NAD(P)-binding domain-containing protein (LOC123103339), Triticum aestivum

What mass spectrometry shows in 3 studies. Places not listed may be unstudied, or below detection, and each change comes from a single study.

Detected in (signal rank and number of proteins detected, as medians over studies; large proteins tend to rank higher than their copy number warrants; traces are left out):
- leaf [rank 970 of 4100 (1 study)]
- wheat flour [rank 720 of 1900 (1 study)]
- root [rank 2000 of 6100 (1 study)]